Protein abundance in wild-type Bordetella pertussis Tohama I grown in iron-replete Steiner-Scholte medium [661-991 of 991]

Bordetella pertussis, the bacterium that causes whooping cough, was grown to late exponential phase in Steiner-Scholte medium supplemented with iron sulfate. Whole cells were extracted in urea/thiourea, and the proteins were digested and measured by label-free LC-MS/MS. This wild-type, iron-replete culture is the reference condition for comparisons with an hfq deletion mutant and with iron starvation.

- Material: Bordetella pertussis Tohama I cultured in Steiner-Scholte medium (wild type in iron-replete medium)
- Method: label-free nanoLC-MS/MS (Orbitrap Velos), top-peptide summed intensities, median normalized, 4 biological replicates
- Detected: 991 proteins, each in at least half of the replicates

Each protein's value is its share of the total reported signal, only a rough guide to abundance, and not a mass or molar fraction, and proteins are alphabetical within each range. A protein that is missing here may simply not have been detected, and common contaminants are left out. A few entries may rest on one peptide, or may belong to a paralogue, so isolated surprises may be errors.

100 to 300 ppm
acnB (Aconitate hydratase B); amiC (N-acetylmuramoyl-L-alanine amidase AmiC); apaH (Bis(5'-nucleosyl)-tetraphosphatase, symmetrical); argA (Amino-acid acetyltransferase); aroA (3-phosphoshikimate 1-carboxyvinyltransferase); atpB (ATP synthase subunit a); BP0117 (Uncharacterized protein); BP0178 (Lipoprotein); BP0224 (YCII-related domain-containing protein); BP0559 (Probable aminotransferase); BP0571 (histidine kinase); BP0608 (Peptidase); BP0680 (Glutaredoxin).
BP0697 (Lipopolysaccharide export system ATP-binding protein LptB); BP0701 (Arabinose-5-phosphate isomerase); BP1040 (PhoH-like protein); BP1059 (DUF3318 domain-containing protein); BP1252 (Exported protein); BP1413 (SPOR domain-containing protein); BP1469 (DUF3306 domain-containing protein); BP1565 (Dodecin domain-containing protein); BP1601 (Quercetin 2,3-dioxygenase); BP1874 (Amidase); BP1900 (Exported protein); BP2156 (Flavodoxin-like fold domain-containing protein); BP2200 (Membrane protein).
BP2446 (Large ribosomal RNA subunit accumulation protein YceD); BP2493 (ATP-binding protein); BP2722 (P-type Zn(2+) transporter); BP2745 (ABC transport protein, ATP-binding component); BP2764 (Biopolymer transport protein); BP2865 (Thioesterase domain-containing protein); BP3013 (Glyoxalase-like domain-containing protein); BP3036 (Hydrolase); BP3063 (Aminohydrolase); BP3066 (Methylenetetrahydrofolate reductase); BP3116 (site-specific DNA-methyltransferase (adenine-specific)); BP3322 (Binding-protein-dependent transport protein); BP3328 (Aminoglycoside phosphotransferase domain-containing protein).
BP3452 (GntR family transcriptional regulator); BP3529 (PKHD-type hydroxylase BP3529); BP3581 (ferredoxin--NADP(+) reductase); BP3754 (Glutamate synthase [NADPH] small chain); BP3758 (Intermembrane phospholipid transport system permease protein MlaE); BP3838 (UbiE/COQ5 methyltransferase family protein); bplD (UDP-N-acetylglucosamine 2-epimerase); catD2 (3-oxoadipate enol-lactone hydrolase); catI (3-oxoadipate CoA-transferase subunit A); cbpA (Curved DNA-binding protein); coaD (Phosphopantetheine adenylyltransferase); dadX (Alanine racemase); dapB (4-hydroxy-tetrahydrodipicolinate reductase).
der (GTPase Der); dnaX (DNA polymerase III subunit gamma/tau); fmt (Methionyl-tRNA formyltransferase); folP (Dihydropteroate synthase); glnQ (Glutamine transport ATP-binding protein); hisC1 (Histidinol-phosphate aminotransferase 1); hscA (Chaperone protein HscA homolog); ilvH (Acetolactate synthase small subunit); leuA (2-isopropylmalate synthase); lpxC (UDP-3-O-acyl-N-acetylglucosamine deacetylase); mnmA (tRNA-specific 2-thiouridylase MnmA); msbA (ATP-dependent lipid A-core flippase); nadK (NAD kinase).
parC (DNA topoisomerase 4 subunit A); pntaA (NAD(P) transhydrogenase subunit alpha part 1); ppx (Exopolyphosphatase); prfC (Peptide chain release factor 3); ptpA (Low molecular weight protein-tyrosine-phosphatase); purK (N5-carboxyaminoimidazole ribonucleotide synthase); purU (Formyltetrahydrofolate deformylase); queC (7-cyano-7-deazaguanine synthase); rimM (Ribosome maturation factor RimM); rimP (Ribosome maturation factor RimP); rlmD (23S rRNA (uracil(1939)-C(5))-methyltransferase RlmD); rlmE (Ribosomal RNA large subunit methyltransferase E); rnc (Ribonuclease 3).
rnr (Ribonuclease R); rpiA (Ribose-5-phosphate isomerase A); serC (Phosphoserine aminotransferase); serS (Serine--tRNA ligase); tatB (Sec-independent protein translocase protein TatB); tex (Protein tex); tpm (Thiopurine S-methyltransferase); tyrA (Prephenate dehydrogenase); ubiE (Ubiquinone/menaquinone biosynthesis C-methyltransferase UbiE); uvrA2 (UvrABC system protein A); uvrD (DNA 3'-5' helicase).

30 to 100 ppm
apaG (Protein ApaG); aroB (3-dehydroquinate synthase); aroE (Shikimate dehydrogenase (NADP(+))); betT (High-affinity choline transport protein); BP0101B (Alpha/beta hydrolase); BP0141 (Probable iron-sulfur binding oxidase); BP0182 (Iron-sulfur cluster carrier protein); BP0241 (AAA+ ATPase domain-containing protein); BP0258 (HTH-type transcriptional regulator); BP0325 (Membrane protein).
BP0356 (GntR-family transcription regulator); BP0369 (Endonuclease); BP0428 (GntR-family transcriptional regulator); BP0459 (Membrane protein); BP0547 (Cytokinin riboside 5'-monophosphate phosphoribohydrolase); BP0617 (TetR-family transcriptional regulator); BP0625 (Probable acyl-CoA dehydrogenase); BP0667 (AsnC-family transcriptional regulator); BP0690 (Nucleotide-binding protein BP0690); BP0722 (Probable amidase).
BP0777 (Probable Zinc-binding dehydrogenase); BP0878 (Phospholipase A1); BP0977 (Protein tas); BP1004 (Phosphate acetyl/butaryl transferase); BP1056 (Membrane protein); BP1058 (Membrane protein); BP1092 (histidine kinase); BP1123 (Membrane protein); BP1127 (Cell division protein ZapE); BP1220 (Phytoene synthase).
BP1243 (SMC-Scp complex subunit ScpB); BP1257 (Membrane protein); BP1290 (DUF2384 domain-containing protein); BP1297 (Lipoate-protein ligase A); BP1307 (thioredoxin-dependent peroxiredoxin); BP1358 (Exported protein); BP1362 (Amino-acid ABC transporter, ATP-binding protein); BP1426 (Zinc metalloprotease); BP1532 (Amino acid-binding periplasmic protein); BP1587 (YicC family protein).
BP1723 (Exported protein); BP1729 (Pyridine nucleotide-disulfide oxidoreductase); BP1747 (DUF937 domain-containing protein); BP1766 (Exported protein); BP1849 (Uncharacterized protein); BP1948 (Branched-chain amino acid-binding protein); BP1986 (ABC transporter, ATP-binding protein); BP2057 (Quaternary amine transport ATP-binding protein); BP2110 (Exodeoxyribonuclease III); BP2173 (Ferredoxin).
BP2233 (Uncharacterized protein); BP2280 (Sulfurtransferase); BP2306 (Sodium:alanine symporter); BP2323 (Conserved hypothetical membrane protein); BP2326 (Polysaccharide deacetylase); BP2329 (Transferase); BP2333 (Dioxygenase); BP2338 (Phosphate-specific transport system accessory protein PhoU homolog); BP2344 (Arsenate reductase); BP2348 (Putrescine-binding periplasmic protein).
BP2352 (Periplasmic substrate-binding transport protein); BP2364 (GntR-family transcriptional regulator); BP2373 (THUMP domain-containing protein); BP2393 (Probable D-aminopeptidase); BP2394 (Glutathione transport system permease protein GsiD); BP2420 (Lipopolysaccharide export system permease protein LptF); BP2452 (UPF0246 protein BP2452); BP2500 (Thioredoxin); BP2589 (DNA-binding protein); BP2616 (ABC transport protein, periplasmic component).
BP2644 (Glycerol-3-phosphate dehydrogenase); BP2661 (Exported protein); BP2713 (Hydrolase); BP2744 (ABC transport protein, ATP-binding component); BP2804 (Iron-sulfur protein); BP2806 (Magnesium transporter MgtE); BP2886 (Lipoprotein); BP2966 (Probable carboxylesterase); BP2977 (N-acetyltransferase domain-containing protein); BP2986 (Integral membrane protein).
BP2994 (Possible membrane protein); BP3002 (RNB domain-containing protein); BP3117 (Restriction endonuclease); BP3139 (Oxidoreductase); BP3146 (asparagine synthase (glutamine-hydrolyzing)); BP3217 (OsmC-like protein); BP3395 (DEAD-box ATP-dependent RNA helicase RhpA); BP3419 (NAD-dependent epimerase/dehydratase domain-containing protein); BP3438 (IclR family transcriptional regulator); BP3524 (Acetyltransferase).
BP3547 (GntR family regulatory protein); BP3572 (Solute-binding periplasmic protein); BP3577 (ABC transporter ATP-binding protein); BP3582 (Ferredoxin); BP3588 (Peptidase); BP3604 (Membrane protein); BP3605 (Phytanoyl-CoA dioxygenase); BP3651 (Membrane protein); BP3659 (Glutathione S-transferase); BP3685 (Aminotransferase).
BP3750 (S-formylglutathione hydrolase); BP3755 (Outer membrane protein); BP3815 (HlyD family secretion protein); BP3857 (Hydrolase); BP3862 (Extracellular solute-binding protein); catJ (3-oxoadipate CoA-transferase subunit B); darP (Dual-action ribosomal maturation protein DarP); dfp (Coenzyme A biosynthesis bifunctional protein CoaBC); dnaE (DNA polymerase III subunit alpha); dsbC (Probable thiol:disulfide interchange protein DsbC).
dxr (1-deoxy-D-xylulose 5-phosphate reductoisomerase); dxs (1-deoxy-D-xylulose-5-phosphate synthase); ectA (L-2,4-diaminobutyric acid acetyltransferase); engB (Probable GTP-binding protein EngB); fabD (Malonyl CoA-acyl carrier protein transacylase); fhaE (Protein FhaE); folB (7,8-dihydroneopterin aldolase); folE2 (GTP cyclohydrolase FolE2); ftsK (Cell division protein); ftsY (Signal recognition particle receptor FtsY).
glpK (Glycerol kinase); hisE (Phosphoribosyl-ATP pyrophosphatase); hprK (HPr kinase/phosphorylase); htpX (Protease HtpX homolog); ispH (4-hydroxy-3-methylbut-2-enyl diphosphate reductase); kynA (Tryptophan 2,3-dioxygenase); lapB (Lipopolysaccharide assembly protein B); ldcA (Muramoyltetrapeptide carboxypeptidase); livF (High-affinity branched-chain amino acid transport, ATP-binding protein); livG (High-affinity branched-chain amino acid transport, ATP-binding protein).
lolB (Outer-membrane lipoprotein LolB); lpxD (UDP-3-O-acylglucosamine N-acyltransferase); lrp (Leucine-responsive regulatory protein); metH (Methionine synthase); mfd (Transcription-repair-coupling factor); mnmE (tRNA modification GTPase MnmE); mpl (UDP-N-acetylmuramate--L-alanyl-gamma-D-glutamyl-meso-2,6-diaminoheptandioate ligase); mraY (Phospho-N-acetylmuramoyl-pentapeptide-transferase); mreC (Cell shape-determining protein MreC); msrP (Protein-methionine-sulfoxide reductase catalytic subunit MsrP).
mutS (DNA mismatch repair protein MutS); nagZ (Beta-hexosaminidase); obg (GTPase Obg); ompR (Two component response regulator); pheS (Phenylalanine--tRNA ligase alpha subunit); plsX (Phosphate acyltransferase); prfB (Peptide chain release factor 2); prpC (Citrate synthase); pstS (Phosphate-binding protein PstS); pth (Peptidyl-tRNA hydrolase).
ptlE (Type IV secretion system protein PtlE); ptlF (Type IV secretion system protein PtlF); purL (Phosphoribosylformylglycinamidine synthase); queA (S-adenosylmethionine:tRNA ribosyltransferase-isomerase); relA (GTP pyrophosphokinase); rfaC (Lipopolysaccharide heptosyltransferase 1); rkpK (UDP-glucose 6-dehydrogenase); rlmJ (Ribosomal RNA large subunit methyltransferase J); rppH (RNA pyrophosphohydrolase); sdaA (L-serine dehydratase).
serB (Phosphoserine phosphatase); spoT (Guanosine-3',5'-bis(Diphosphate) 3'-pyrophosphohydrolase); thiD (hydroxymethylpyrimidine kinase); trmB (tRNA (guanine-N(7)-)-methyltransferase); tviD (N-terminal region of capsular polysaccharide biosynthesis protein (Partial)); ubiB (Probable ubiquinone biosynthesis protein); ubiD (3-octaprenyl-4-hydroxybenzoate carboxy-lyase); uppP (Undecaprenyl-diphosphatase); uppS (Isoprenyl transferase); uup (ATP-binding protein Uup).

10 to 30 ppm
bopD (Outer protein D); BP0122 (Sugar ABC transporter, ATP-binding protein); BP0334 (Exported protein); BP0363 (Probable extracellular solute-binding protein); BP0433 (Probable LysR-family transcriptional regulator); BP0506 (Uncharacterized protein); BP0569 (SAM-dependent MTase RsmB/NOP-type domain-containing protein); BP0723 (Probable ABC transporter, ATP-binding protein); BP0785 (Mechanosensitive channel protein); BP0813 (Probable short-chain dehydrogenase); BP0924 (Transcriptional regulator); BP1091 (Probable two-component response regulator); BP1219 (Phytoene synthase); BP1448 (Medium/long-chain acyl-CoA thioesterase YigI); BP1471 (Molecular chaperone); BP1555 (Membrane protein); BP1563 (Chromate reductase); BP2039 (Amidase); BP2073 (PNPLA domain-containing protein); BP2177 (N-acetyltransferase domain-containing protein); BP2506 (DNA repair protein RecN); BP2645 (IclR-family regulatory protein).
BP2755 (Exported protein); BP3058 (SAM-dependent methyltransferase); BP3090 (Cobalamin adenosyltransferase); BP3223 (histidine kinase); BP3253 (Conserved exported protein); BP3306 (Uncharacterized protein); BP3411 (Xaa-Pro aminopeptidase); BP3468 (Molybdenum cofactor sulfurase middle domain-containing protein); BP3503 (LysR-family transcriptional regulator); BP3573 (Branched-chain amino acid transport permease); BP3574 (Branched-chain amino acid transport permease); BP3652 (Cytochrome c asssembly protein); BP3699 (GntR family transcriptional regulator); BP3710 (TetR-family transcriptional regulator); BP3747 (Calcineurin-like phosphoesterase domain-containing protein); BP3801 (G domain-containing protein); coq7 (3-demethoxyubiquinol 3-hydroxylase); dnt (Dermonecrotic toxin); fadD (Long-chain-fatty-acid--CoA ligase); fhaS (Adhesin); gatC (Aspartyl/glutamyl-tRNA(Asn/Gln) amidotransferase subunit C); gcvP (Glycine dehydrogenase (decarboxylating)).
glcD (Glycolate oxidase subunit); hflX (GTPase HflX); hscB (Co-chaperone protein HscB homolog); ispG (4-hydroxy-3-methylbut-2-en-1-yl diphosphate synthase (flavodoxin)); lolC (Lipoprotein releasing system transmembrane protein); lpxA (Acyl-[acyl-carrier-protein]--UDP-N-acetylglucosamine O-acyltransferase); maiA (Maleate isomerase); mobA (Molybdenum cofactor guanylyltransferase); orn (Oligoribonuclease); prfA (Peptide chain release factor 1); rsmA (Ribosomal RNA small subunit methyltransferase A); sspB (Stringent starvation protein B).

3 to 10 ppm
BP0198 (GntR-family transcriptional regulator); BP0220 (Probable transcriptional regulator); BP0727 (Probable transcriptional regulator); BP0806 (methylaspartate ammonia-lyase); BP2225 (Phospholipase); BP2328 (Transferase); BP2802 (Exported protein); BP3003 (Membrane protein); BP3401 (AB hydrolase-1 domain-containing protein); BP3521 (Membrane protein); BP3800 (Membrane protein); BP3865 (Response regulator protein); dnaB (Replicative DNA helicase).

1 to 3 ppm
BP0992 (histidine kinase); BP2093 (Enoyl-CoA hydratase/isomerase-like protein); modC (Molybdenum import ATP-binding protein ModC).